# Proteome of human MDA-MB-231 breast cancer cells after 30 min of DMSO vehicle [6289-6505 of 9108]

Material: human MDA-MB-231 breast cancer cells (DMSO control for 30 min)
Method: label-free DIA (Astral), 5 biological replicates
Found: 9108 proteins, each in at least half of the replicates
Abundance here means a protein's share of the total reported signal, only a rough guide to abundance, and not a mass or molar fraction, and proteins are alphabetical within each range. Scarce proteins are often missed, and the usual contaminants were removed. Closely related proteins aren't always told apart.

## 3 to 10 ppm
gene	name
ABLIM3	Actin-binding LIM protein 3
ALG11	GDP-Man:Man(3)GlcNAc(2)-PP-Dol alpha-1,2-mannosyltransferase
ALG3	Dol-P-Man:Man(5)GlcNAc(2)-PP-Dol alpha-1,3-mannosyltransferase
AMZ2	Archaemetzincin-2
ANGPTL2	Angiopoietin-related protein 2
ANKRD39	Ankyrin repeat domain-containing protein 39
ANKRD44	Serine/threonine-protein phosphatase 6 regulatory ankyrin repeat subunit B
ANOS1	Anosmin-1
APBB1	Amyloid beta precursor protein binding family B member 1
APTX	Aprataxin
ARB2A	Cotranscriptional regulator ARB2A
ARHGAP27	Rho GTPase-activating protein 27
ARHGAP32	Rho GTPase-activating protein 32
ARHGEF5	Rho guanine nucleotide exchange factor 5
ATP8B1	Phospholipid-transporting ATPase IC
BBS2	BBSome complex member BBS2
C18orf32	UPF0729 protein C18orf32
C1orf174	UPF0688 protein C1orf174
C2orf69	Mitochondrial protein C2orf69
C2orf76	UPF0538 protein C2orf76
CCM2	Cerebral cavernous malformations 2 protein
CD164	Sialomucin core protein 24
CD40	Tumor necrosis factor receptor superfamily member 5
CENPH	Centromere protein H
CHST11	Carbohydrate sulfotransferase 11
CHURC1	Protein Churchill
CLN6	Ceroid-lipofuscinosis neuronal protein 6
CNOT8	CCR4-NOT transcription complex subunit 8
COQ10B	Coenzyme Q-binding protein COQ10 homolog B, mitochondrial
COQ3	Ubiquinone biosynthesis O-methyltransferase, mitochondrial
CRTC2	CREB-regulated transcription coactivator 2
CST2	Cystatin-SA
CTNNAL1	Alpha-catulin
CTU2	Cytoplasmic tRNA 2-thiolation protein 2
CYP4V2	Cytochrome P450 4V2
DCP2	m7GpppN-mRNA hydrolase
DDX59	Probable ATP-dependent RNA helicase DDX59
DHX40	Probable ATP-dependent RNA helicase DHX40
DIP2A	Disco-interacting protein 2 homolog A
DIPK2A	Divergent protein kinase domain 2A
DLC1	Rho GTPase-activating protein 7
DNA2	DNA replication ATP-dependent helicase/nuclease DNA2
DNAL1	Dynein axonemal light chain 1
DNASE1L1	Deoxyribonuclease-1-like 1
DOCK11	Dedicator of cytokinesis protein 11
DTL	Denticleless protein homolog
ELMO1	Engulfment and cell motility protein 1
ENTR1	Endosome-associated-trafficking regulator 1
EPB41L5	Band 4.1-like protein 5
ESS2	Splicing factor ESS-2 homolog
EXTL3	Exostosin-like 3
FAM161A	Protein FAM161A
FAM169A	Soluble lamin-associated protein of 75 kDa
FAM171A1	Protein FAM171A1
FAM241B	Protein FAM241B
FBXL20	F-box/LRR-repeat protein 20
FBXO45	F-box/SPRY domain-containing protein 1
FRA10AC1	Protein FRA10AC1
FZD1	Frizzled-1
FZD6	Frizzled-6
FZD7	Frizzled-7
GALK2	N-acetylgalactosamine kinase
GGT5	Glutathione hydrolase 5 proenzyme
GIGYF1	GRB10-interacting GYF protein 1
GMEB2	Glucocorticoid modulatory element-binding protein 2
GPRC5C	G-protein coupled receptor family C group 5 member C
GUF1	Translation factor GUF1, mitochondrial
HELZ	Probable helicase with zinc finger domain
HLA-DMA	HLA class II histocompatibility antigen, DM alpha chain
HLA-DPA1	HLA class II histocompatibility antigen, DP alpha 1 chain
HOMER1	Homer protein homolog 1
HSPG2	Basement membrane-specific heparan sulfate proteoglycan core protein
IMPACT	Protein IMPACT
ING1	Inhibitor of growth protein 1
ING5	Inhibitor of growth protein 5
INO80C	INO80 complex subunit C
JMY	Junction-mediating and -regulatory protein
KATNA1	Katanin p60 ATPase-containing subunit A1
KDM4A	Lysine-specific demethylase 4A
KIDINS220	Kinase D-interacting substrate of 220 kDa
KIF18B	Kinesin-like protein KIF18B
LAMA4	Laminin subunit alpha-4
LAYN	Layilin
LOX	Protein-lysine 6-oxidase
LPIN2	Phosphatidate phosphatase LPIN2
LRRC8E	Volume-regulated anion channel subunit LRRC8E
MAD2L1BP	MAD2L1-binding protein
MAN2C1	Alpha-mannosidase 2C1
MANBAL	Protein MANBAL
MAP2K6	Dual specificity mitogen-activated protein kinase kinase 6
MAP3K2	Mitogen-activated protein kinase kinase kinase 2
MAP3K3	Mitogen-activated protein kinase kinase kinase 3
MAU2	MAU2 chromatid cohesion factor homolog
MB21D2	Nucleotidyltransferase MB21D2
MBNL2	Muscleblind-like protein 2
MEAF6	Chromatin modification-related protein MEAF6
MED31	Mediator of RNA polymerase II transcription subunit 31
MED7	Mediator of RNA polymerase II transcription subunit 7
MEST	Mesoderm-specific transcript homolog protein
METTL18	Histidine protein methyltransferase 1 homolog
MEX3D	RNA-binding protein MEX3D
MFSD8	Major facilitator superfamily domain-containing protein 8
MIS18A	Protein Mis18-alpha
MISP	Mitotic interactor and substrate of PLK1
MOB3A	MOB kinase activator 3A
MORC4	MORC family CW-type zinc finger protein 4
MPLKIP	M-phase-specific PLK1-interacting protein
NAA80	N-alpha-acetyltransferase 80
NAB2	NGFI-A-binding protein 2
NABP2	SOSS complex subunit B1
NCBP2AS2	Protein NCBP2AS2
NKTR	NK-tumor recognition protein
NOPCHAP1	NOP protein chaperone 1
NSD3	Histone-lysine N-methyltransferase NSD3
NSUN3	tRNA (cytosine(34)-C(5))-methyltransferase, mitochondrial
OASL	2'-5'-oligoadenylate synthase-like protein
OGFOD3	2-oxoglutarate and iron-dependent oxygenase domain-containing protein 3
ORMDL2	ORM1-like protein 2
OSBPL5	Oxysterol-binding protein-related protein 5
PACC1	Proton-activated chloride channel
PAN3	PAN2-PAN3 deadenylation complex subunit PAN3
PCCB	Propionyl-CoA carboxylase beta chain, mitochondrial
PCDHGB1	Protocadherin gamma-B1
PCTP	Phosphatidylcholine transfer protein
PHKA2	Phosphorylase b kinase regulatory subunit alpha, liver isoform
PHYH	Phytanoyl-CoA dioxygenase, peroxisomal
PIK3CB	Phosphatidylinositol 4,5-bisphosphate 3-kinase catalytic subunit beta isoform
PIKFYVE	1-phosphatidylinositol 3-phosphate 5-kinase
PISD	Phosphatidylserine decarboxylase proenzyme, mitochondrial
PKP4	Plakophilin-4
PLCG2	1-phosphatidylinositol 4,5-bisphosphate phosphodiesterase gamma-2
PLEK2	Pleckstrin-2
PLEKHM2	Pleckstrin homology domain-containing family M member 2
PLEKHO2	Pleckstrin homology domain-containing family O member 2
PLPP2	Phospholipid phosphatase 2
POGK	Pogo transposable element with KRAB domain
POMGNT1	Protein O-linked-mannose beta-1,2-N-acetylglucosaminyltransferase 1
POP5	Ribonuclease P/MRP protein subunit POP5
PPIP5K1	Inositol hexakisphosphate and diphosphoinositol-pentakisphosphate kinase 1
PPP1R3D	Protein phosphatase 1 regulatory subunit 3D
PPP1R9A	Neurabin-1
PPP3CC	Serine/threonine-protein phosphatase 2B catalytic subunit gamma isoform
PRMT6	Protein arginine N-methyltransferase 6
PRXL2C	Peroxiredoxin-like 2C
PSMC3IP	Homologous-pairing protein 2 homolog
PTAR1	Protein prenyltransferase alpha subunit repeat-containing protein 1
PTPMT1	Phosphatidylglycerophosphatase and protein-tyrosine phosphatase 1
RAB11FIP2	Rab11 family-interacting protein 2
RAB3IL1	Guanine nucleotide exchange factor for Rab-3A
RBIS	Ribosomal biogenesis factor
RCHY1	RING finger and CHY zinc finger domain-containing protein 1
RECQL5	ATP-dependent DNA helicase Q5
RGS19	Regulator of G-protein signaling 19
RHBDD2	Rhomboid domain-containing protein 2
RNF10	E3 ubiquitin-protein ligase RNF10
RPP14	Ribonuclease P protein subunit p14
RPS6KA5	Ribosomal protein S6 kinase alpha-5
RTN4IP1	NAD(P)H oxidoreductase RTN4IP1, mitochondrial
SAC3D1	SAC3 domain-containing protein 1
SAT2	Thialysine N-epsilon-acetyltransferase
SDR39U1	Epimerase family protein SDR39U1
SECISBP2L	Selenocysteine insertion sequence-binding protein 2-like
SETDB1	Histone-lysine N-methyltransferase SETDB1
SGO1	Shugoshin 1
SGO2	Shugoshin 2
SH3BP2	SH3 domain-binding protein 2
SIX4	Homeobox protein SIX4
SLC38A4	Sodium-coupled neutral amino acid transporter 4
SLC66A3	Solute carrier family 66 member 3
SNAP47	Synaptosomal-associated protein 47
SOS2	Son of sevenless homolog 2
SPRYD3	SPRY domain-containing protein 3
SPTY2D1	Protein SPT2 homolog
SQLE	Squalene monooxygenase
STARD7	StAR-related lipid transfer protein 7, mitochondrial
STIM2	Stromal interaction molecule 2
STK35	Serine/threonine-protein kinase 35
STMN3	Stathmin-3
SULT1A3/SULT1A4	Sulfotransferase 1A3
SUV39H1	Histone-lysine N-methyltransferase SUV39H1
TAOK2	Serine/threonine-protein kinase TAO2
TBL1X	F-box-like/WD repeat-containing protein TBL1X
TCF20	Transcription factor 20
TCF3	Transcription factor E2-alpha
TECPR2	Tectonin beta-propeller repeat-containing protein 2
TEDC1	Tubulin epsilon and delta complex protein 1
TLR2	Toll-like receptor 2
TMEM120A	Transmembrane protein 120A
TMEM129	E3 ubiquitin-protein ligase TM129
TMEM160	Transmembrane protein 160
TMEM161A	Transmembrane protein 161A
TMEM237	Transmembrane protein 237
TRABD	TraB domain-containing protein
TRIM5	Tripartite motif-containing protein 5
TRIM59	Tripartite motif-containing protein 59
TRMU	Mitochondrial tRNA-specific 2-thiouridylase 1
TTC21B	Tetratricopeptide repeat protein 21B
UGGT2	UDP-glucose:glycoprotein glucosyltransferase 2
USP3	Ubiquitin carboxyl-terminal hydrolase 3
USP6NL	USP6 N-terminal-like protein
VSNL1	Visinin-like protein 1
WDTC1	WD and tetratricopeptide repeats protein 1
WNK2	Serine/threonine-protein kinase WNK2
WWC1	Protein KIBRA
XPC	DNA repair protein complementing XP-C cells
YEATS2	YEATS domain-containing protein 2
ZBTB1	Zinc finger and BTB domain-containing protein 1
ZBTB17	Zinc finger and BTB domain-containing protein 17
ZCCHC24	Zinc finger CCHC domain-containing protein 24
ZDHHC17	Palmitoyltransferase ZDHHC17
ZFP36L2	mRNA decay activator protein ZFP36L2
ZHX3	Zinc fingers and homeoboxes protein 3
ZMYM1	Zinc finger MYM-type protein 1
ZMYM2	Zinc finger MYM-type protein 2
ZNF346	Zinc finger protein 346
ZNF629	Zinc finger protein 629
ZNRF1	E3 ubiquitin-protein ligase ZNRF1